# Proteome of laser-microdissected type I fibers from wild-type mouse soleus muscle [1-218 of 437]

Type I (slow-twitch) fibers were identified in sections of mouse soleus by staining for slow myosin heavy chain. Their sarcoplasm was then cut out by laser microdissection and analysed by label-free mass spectrometry. The soleus is a postural muscle rich in slow, oxidative fibers.

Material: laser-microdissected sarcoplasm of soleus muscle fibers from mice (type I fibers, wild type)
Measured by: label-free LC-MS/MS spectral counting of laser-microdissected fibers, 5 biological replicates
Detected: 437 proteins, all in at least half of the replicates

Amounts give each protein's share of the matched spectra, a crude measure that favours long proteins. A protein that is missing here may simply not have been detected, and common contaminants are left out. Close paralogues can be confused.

1. Ttn (Titin) | 25%
2. Myh7 (Myosin-7) | 10%
3. Acta1 (Actin, alpha skeletal muscle) | 4.8%
4. Neb (Nebulin) | 4.6%
5. Myh2 (Myosin-2) | 4.2%
6. Actn2 (Alpha-actinin-2) | 2.9%
7. Plec (Plectin) | 1.9%
8. Myl2 (Myosin regulatory light chain 2, ventricular/cardiac muscle isoform) | 1.6%
9. Obscn (Obscurin) | 1.5%
10. Flnc (Filamin-C) | 1.4%
11. Myom1 (Myomesin-1) | 1.3%
12. Mybpc1 (Myosin-binding protein C, slow-type) | 1.2%
13. Myl3 (Myosin light chain 3) | 1%
14. Atp2a1 (Sarcoplasmic/endoplasmic reticulum calcium ATPase 1) | 0.85%
15. Myom3 (Myomesin-3) | 0.82%
16. Atp2a2 (Sarcoplasmic/endoplasmic reticulum calcium ATPase 2) | 0.81%
17. Tpm1 (Tropomyosin alpha-1 chain) | 0.75%
18. Ryr1 (Ryanodine receptor 1) | 0.65%
19. Des (Desmin) | 0.64%
20. Tnnt1 (Troponin T, slow skeletal muscle) | 0.63%
21. Atp5f1a (ATP synthase F(1) complex subunit alpha, mitochondrial) | 0.62%
22. Tpm3 (Tropomyosin alpha-3 chain) | 0.61%
23. Atp5f1b (ATP synthase F(1) complex catalytic subunit beta, mitochondrial) | 0.6%
24. Hadha (Trifunctional enzyme subunit alpha, mitochondrial) | 0.56%
25. Slc25a4 (ADP/ATP translocase 1) | 0.52%
26. Tpm2 (Tropomyosin beta chain) | 0.48%
27. Col6a3 (Collagen alpha-3(VI) chain) | 0.45%
28. Myl1 (Myosin light chain 1/3, skeletal muscle isoform) | 0.43%
29. Myl11 (Myosin regulatory light chain 11) | 0.38%
30. Acsl1 (Long-chain-fatty-acid--CoA ligase 1) | 0.37%
31. Myh1 (Myosin-1) | 0.35%
32. Tnnt3 (Troponin T, fast skeletal muscle) | 0.34%
33. Myot (Myotilin) | 0.34%
34. Atp1a2 (Sodium/potassium-transporting ATPase subunit alpha-2) | 0.34%
35. Vdac1 (Non-selective voltage-gated ion channel VDAC1) | 0.32%
36. Tnni1 (Troponin I, slow skeletal muscle) | 0.32%
37. Ndufs1 (NADH-ubiquinone oxidoreductase 75 kDa subunit, mitochondrial) | 0.32%
38. Myoz2 (Myozenin-2) | 0.31%
39. Tnnc1 (Troponin C, slow skeletal and cardiac muscles) | 0.3%
40. Fbn1 (Fibrillin-1) | 0.3%
41. Slc25a12 (Electrogenic aspartate/glutamate antiporter SLC25A12, mitochondrial) | 0.3%
42. Klhl41 (Kelch-like protein 41) | 0.29%
43. Hadhb (Trifunctional enzyme subunit beta, mitochondrial) | 0.29%
44. Immt (MICOS complex subunit Mic60) | 0.29%
45. Myl6b (Myosin light chain 6B) | 0.29%
46. Uqcrc2 (Cytochrome b-c1 complex subunit 2, mitochondrial) | 0.28%
47. Sdha (Succinate dehydrogenase [ubiquinone] flavoprotein subunit, mitochondrial) | 0.27%
48. Uqcrc1 (Cytochrome b-c1 complex subunit 1, mitochondrial) | 0.26%
49. Acadvl (Very long-chain specific acyl-CoA dehydrogenase, mitochondrial) | 0.26%
50. Ldb3 (LIM domain-binding protein 3) | 0.25%
51. Cpt1b (Carnitine O-palmitoyltransferase 1, muscle isoform) | 0.25%
52. Actn3 (Alpha-actinin-3) | 0.25%
53. Lama2 (Laminin subunit alpha-2) | 0.24%
54. Hspg2 (Basement membrane-specific heparan sulfate proteoglycan core protein) | 0.24%
55. Tuba4a (Tubulin alpha-4A chain) | 0.22%
56. Dlat (Dihydrolipoyllysine-residue acetyltransferase component of pyruvate dehydrogenase complex, mitochondrial) | 0.22%
57. Ndufv1 (NADH dehydrogenase [ubiquinone] flavoprotein 1, mitochondrial) | 0.22%
58. Dync1h1 (Cytoplasmic dynein 1 heavy chain 1) | 0.21%
59. Tnnc2 (Troponin C, skeletal muscle) | 0.21%
60. Idh2 (Isocitrate dehydrogenase [NADP], mitochondrial) | 0.2%
61. Pdlim5 (PDZ and LIM domain protein 5) | 0.2%
62. Ndufa9 (NADH dehydrogenase [ubiquinone] 1 alpha subcomplex subunit 9, mitochondrial) | 0.19%
63. Hspa8 (Heat shock cognate 71 kDa protein) | 0.19%
64. Atp5pd (ATP synthase peripheral stalk subunit d, mitochondrial) | 0.19%
65. Casq1 (Calsequestrin-1) | 0.19%
66. Col6a1 (Collagen alpha-1(VI) chain) | 0.19%
67. Mb (Myoglobin) | 0.18%
68. Ndufs2 (NADH dehydrogenase [ubiquinone] iron-sulfur protein 2, mitochondrial) | 0.18%
69. Etfdh (Electron transfer flavoprotein-ubiquinone oxidoreductase, mitochondrial) | 0.18%
70. Tnni2 (Troponin I, fast skeletal muscle) | 0.18%
71. Slc25a3 (Solute carrier family 25 member 3) | 0.18%
72. Cox4i1 (Cytochrome c oxidase subunit 4 isoform 1, mitochondrial) | 0.18%
73. Gapdh (Glyceraldehyde-3-phosphate dehydrogenase) | 0.18%
74. Dmd (Dystrophin) | 0.17%
75. Acaa2 (3-ketoacyl-CoA thiolase, mitochondrial) | 0.17%
76. Atp5pb (ATP synthase peripheral stalk subunit b, mitochondrial) | 0.17%
77. Mybpc2 (Myosin-binding protein C, fast-type) | 0.16%
78. Ckm (Creatine kinase M-type) | 0.16%
79. Phb2 (Prohibitin-2) | 0.16%
80. Tubb4b (Tubulin beta-4B chain) | 0.15%
81. Slc25a11 (Mitochondrial 2-oxoglutarate/malate carrier protein) | 0.15%
82. Cyc1 (Cytochrome c1, heme protein, mitochondrial) | 0.15%
83. Ogdh (2-oxoglutarate dehydrogenase complex component E1) | 0.15%
84. Cryab (Alpha-crystallin B chain) | 0.15%
85. Samm50 (Sorting and assembly machinery component 50 homolog) | 0.15%
86. Synpo2l (Synaptopodin 2-like protein) | 0.14%
87. Lamc1 (Laminin subunit gamma-1) | 0.14%
88. Atp5f1c (ATP synthase F(1) complex subunit gamma, mitochondrial) | 0.14%
89. Pfkm (ATP-dependent 6-phosphofructokinase, muscle type) | 0.14%
90. Got2 (Aspartate aminotransferase, mitochondrial) | 0.13%
91. Trim72 (Tripartite motif-containing protein 72) | 0.13%
92. Col6a2 (Collagen alpha-2(VI) chain) | 0.13%
93. Actb (Actin, cytoplasmic 1) | 0.13%
94. Ndufa10 (NADH dehydrogenase [ubiquinone] 1 alpha subcomplex subunit 10, mitochondrial) | 0.13%
95. Ndufs3 (NADH dehydrogenase [ubiquinone] iron-sulfur protein 3, mitochondrial) | 0.13%
96. Tmod4 (Tropomodulin-4) | 0.13%
97. Synpo2 (Synaptopodin-2) | 0.13%
98. Eno1 (Alpha-enolase) | 0.13%
99. Srl (Sarcalumenin) | 0.12%
100. Ablim1 (Actin-binding LIM protein 1) | 0.12%
101. Pdhb (Pyruvate dehydrogenase E1 component subunit beta, mitochondrial) | 0.12%
102. Myh4 (Myosin-4) | 0.12%
103. Ndufv2 (NADH dehydrogenase [ubiquinone] flavoprotein 2, mitochondrial) | 0.12%
104. Capza2 (F-actin-capping protein subunit alpha-2) | 0.12%
105. Aco2 (Aconitate hydratase, mitochondrial) | 0.12%
106. Pkm (Pyruvate kinase PKM) | 0.12%
107. Ndufa12 (NADH dehydrogenase [ubiquinone] 1 alpha subcomplex subunit 12) | 0.12%
108. Synpo (Synaptopodin) | 0.11%
109. Atp5po (ATP synthase peripheral stalk subunit OSCP, mitochondrial) | 0.11%
110. Hsp90ab1 (Heat shock protein HSP 90-beta) | 0.11%
111. Ndufa8 (NADH dehydrogenase [ubiquinone] 1 alpha subcomplex subunit 8) | 0.11%
112. Ndufb10 (NADH dehydrogenase [ubiquinone] 1 beta subcomplex subunit 10) | 0.11%
113. Tcap (Telethonin) | 0.11%
114. Lmna (Prelamin-A/C) | 0.11%
115. Vdac2 (Non-selective voltage-gated ion channel VDAC2) | 0.11%
116. Lamb2 (Laminin subunit beta-2) | 0.11%
117. Myoz1 (Myozenin-1) | 0.11%
118. Uqcrfs1 (Cytochrome b-c1 complex subunit Rieske, mitochondrial) | 0.11%
119. Smyd1 (Histone-lysine N-methyltransferase Smyd1) | 0.1%
120. Bdh1 (D-beta-hydroxybutyrate dehydrogenase, mitochondrial) | 0.1%
121. Vdac3 (Non-selective voltage-gated ion channel VDAC3) | 0.1%
122. Atp1b1 (Sodium/potassium-transporting ATPase subunit beta-1) | 0.1%
123. H4c1 (Histone H4) | 0.1%
124. Mvp (Major vault protein) | 0.1%
125. Nid1 (Nidogen-1) | 0.1%
126. Klhl40 (Kelch-like protein 40) | 0.099%
127. Ndufa13 (NADH dehydrogenase [ubiquinone] 1 alpha subcomplex subunit 13) | 0.099%
128. Phb1 (Prohibitin 1) | 0.096%
129. Ndufa6 (NADH dehydrogenase [ubiquinone] 1 alpha subcomplex subunit 6) | 0.094%
130. Fhl1 (Four and a half LIM domains protein 1) | 0.093%
131. Myom2 (Myomesin-2) | 0.092%
132. Cox5a (Cytochrome c oxidase subunit 5A, mitochondrial) | 0.091%
133. Coq8a (Atypical kinase COQ8A, mitochondrial) | 0.089%
134. U5LP42 (Anti-H5N1 hemagglutinin monoclonal anitbody H5M9 heavy chain) | 0.086%
135. Ldhb (L-lactate dehydrogenase B chain) | 0.084%
136. Hhatl (Protein-cysteine N-palmitoyltransferase HHAT-like protein) | 0.083%
137. Dlst (Dihydrolipoyllysine-residue succinyltransferase component of 2-oxoglutarate dehydrogenase complex, mitochondrial) | 0.083%
138. Ndufb8 (NADH dehydrogenase [ubiquinone] 1 beta subcomplex subunit 8, mitochondrial) | 0.082%
139. Mtco2 (Cytochrome c oxidase subunit 2) | 0.082%
140. Hbb-bs (Beta-globin) | 0.082%
141. Dcn (Decorin) | 0.082%
142. Sdhb (Succinate dehydrogenase [ubiquinone] iron-sulfur subunit, mitochondrial) | 0.082%
143. Lmod2 (Leiomodin-2) | 0.082%
144. Hist2h2aa1 (Histone H2A type 2-A) | 0.082%
145. Atp5pf (ATP synthase peripheral stalk subunit F6, mitochondrial) | 0.081%
146. Atp1a1 (Sodium/potassium-transporting ATPase subunit alpha-1) | 0.08%
147. Pdha1 (Pyruvate dehydrogenase E1 component subunit alpha, somatic form, mitochondrial) | 0.079%
148. Anxa6 (Annexin A6) | 0.078%
149. Uqcrb (Cytochrome b-c1 complex subunit 7) | 0.077%
150. Ampd1 (AMP deaminase 1) | 0.077%
151. Mypn (Myopalladin) | 0.075%
152. H2bc4 (Histone H2B type 1-C/E/G) | 0.073%
153. Ndufs6 (NADH dehydrogenase [ubiquinone] iron-sulfur protein 6, mitochondrial) | 0.073%
154. Rps8 (Small ribosomal subunit protein eS8) | 0.071%
155. Rplp0 (Large ribosomal subunit protein uL10) | 0.069%
156. Ndufb9 (NADH dehydrogenase [ubiquinone] 1 beta subcomplex subunit 9) | 0.069%
157. Capzb (F-actin-capping protein subunit beta) | 0.069%
158. Ndufs8 (NADH dehydrogenase [ubiquinone] iron-sulfur protein 8, mitochondrial) | 0.069%
159. Cavin1 (Caveolae-associated protein 1) | 0.069%
160. Cpt2 (Carnitine O-palmitoyltransferase 2, mitochondrial) | 0.068%
161. Cd36 (Platelet glycoprotein 4) | 0.067%
162. Ndufb4 (NADH dehydrogenase [ubiquinone] 1 beta subcomplex subunit 4) | 0.065%
163. Ugp2 (UTP--glucose-1-phosphate uridylyltransferase) | 0.065%
164. Rtn2 (Reticulon-2) | 0.065%
165. Nrap (Nebulin-related-anchoring protein) | 0.065%
166. Cand2 (Cullin-associated NEDD8-dissociated protein 2) | 0.065%
167. Slmap (Sarcolemmal membrane-associated protein) | 0.065%
168. Gsn (Gelsolin) | 0.065%
169. Mtch2 (Mitochondrial carrier homolog 2) | 0.065%
170. Ndufc2 (NADH dehydrogenase [ubiquinone] 1 subunit C2) | 0.065%
171. Col15a1 (Collagen alpha-1(XV) chain) | 0.063%
172. Ndufb7 (NADH dehydrogenase [ubiquinone] 1 beta subcomplex subunit 7) | 0.063%
173. Eno3 (Beta-enolase) | 0.063%
174. Apool (MICOS complex subunit Mic27) | 0.062%
175. Fitm1 (Fat storage-inducing transmembrane protein 1) | 0.062%
176. Cmya5 (Cardiomyopathy-associated protein 5) | 0.061%
177. Arl6ip5 (PRA1 family protein 3) | 0.06%
178. Mdh2 (Malate dehydrogenase, mitochondrial) | 0.059%
179. Cisd1 (CDGSH iron-sulfur domain-containing protein 1) | 0.059%
180. Rpl18 (Large ribosomal subunit protein eL18) | 0.059%
181. Plin4 (Perilipin-4) | 0.059%
182. Hspb7 (Heat shock protein beta-7) | 0.058%
183. Gys1 (Glycogen [starch] synthase, muscle) | 0.058%
184. Apoo (MICOS complex subunit Mic26) | 0.056%
185. Tmem38a (Trimeric intracellular cation channel type A) | 0.056%
186. Sypl2 (Synaptophysin-like protein 2) | 0.056%
187. H1-2 (Histone H1.2) | 0.056%
188. Rpl4 (Large ribosomal subunit protein uL4) | 0.055%
189. Ndufs4 (NADH dehydrogenase [ubiquinone] iron-sulfur protein 4, mitochondrial) | 0.054%
190. Tecr (Very-long-chain enoyl-CoA reductase) | 0.054%
191. Atp5mg (ATP synthase F(0) complex subunit g, mitochondrial) | 0.054%
192. Col4a1 (Collagen alpha-1(IV) chain) | 0.054%
193. Chchd3 (MICOS complex subunit Mic19) | 0.054%
194. Casq2 (Calsequestrin-2) | 0.052%
195. Ndufa5 (NADH dehydrogenase [ubiquinone] 1 alpha subcomplex subunit 5) | 0.052%
196. Atp5mf (ATP synthase F(0) complex subunit f, mitochondrial) | 0.051%
197. Cltc (Clathrin heavy chain 1) | 0.051%
198. Rpl18a (Large ribosomal subunit protein eL20) | 0.051%
199. Tgm2 (Protein-glutamine gamma-glutamyltransferase 2) | 0.051%
200. Cox5b (Cytochrome c oxidase subunit 5B, mitochondrial) | 0.05%
201. Ckmt2 (Creatine kinase S-type, mitochondrial) | 0.05%
202. Atp5me (ATP synthase F(0) complex subunit e, mitochondrial) | 0.05%
203. Rtn4 (Reticulon-4) | 0.05%
204. Lamb1 (Laminin subunit beta-1) | 0.05%
205. Pdlim3 (PDZ and LIM domain protein 3) | 0.049%
206. Synm (Synemin) | 0.049%
207. Ndufb5 (NADH dehydrogenase [ubiquinone] 1 beta subcomplex subunit 5, mitochondrial) | 0.047%
208. Pygm (Glycogen phosphorylase, muscle form) | 0.047%, found in 4 of 5
209. Sptb (Spectrin beta chain, erythrocytic) | 0.046%
210. H3c1 (Histone H3.1) | 0.046%
211. Fhl3 (Four and a half LIM domains protein 3) | 0.045%
212. Uqcr10 (Cytochrome b-c1 complex subunit 9) | 0.045%
213. Ndufs7 (NADH dehydrogenase [ubiquinone] iron-sulfur protein 7, mitochondrial) | 0.045%
214. Jsrp1 (Junctional sarcoplasmic reticulum protein 1) | 0.045%
215. Ndufa4 (Cytochrome c oxidase subunit NDUFA4) | 0.045%
216. Slc25a5 (ADP/ATP translocase 2) | 0.044%
217. Cacna2d1 (Voltage-dependent calcium channel subunit alpha-2/delta-1) | 0.044%
218. Aldoa (Fructose-bisphosphate aldolase A) | 0.044%

Sarcomeric proteins lead the list: titin, the slow β-myosin heavy chain Myh7, skeletal actin, nebulin and α-actinin-2, alongside slow isoforms of troponin T, I and C and the ventricular/slow regulatory light chain Myl2. Mitochondrial enzymes of oxidative phosphorylation and fatty-acid oxidation are also prominent, as expected for oxidative fibers. Collagen VI and fibrillin-1 most likely come from endomysial connective tissue cut together with the fibers.